Title: Rpusd4 – Pseudouridylate synthase RPUSD4, mitochondrial, Rattus norvegicus

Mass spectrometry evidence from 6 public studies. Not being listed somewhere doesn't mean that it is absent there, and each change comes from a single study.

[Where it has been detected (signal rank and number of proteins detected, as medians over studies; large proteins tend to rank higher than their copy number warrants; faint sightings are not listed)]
- heart [rank 3700 of 6500 (2 studies, 3500 to 4000)]
- kidney tubules [rank 4000 of 5900 (1 study)]
- glomerulus [rank 4100 of 6200 (1 study)]
- heart primordium [rank 4500 of 7200 (1 study)]
- primitive heart tube [rank 4700 of 7100 (1 study)]
- neurointermediate lobe of pituitary [rank 4900 of 7800 (1 study)]

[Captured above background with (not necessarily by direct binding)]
- pull-downs from primary rat cortical neuron cultures | Lys63-ubiquitin pull-down vs control pull-down | quantified only in K63 ubiquitin (n=3)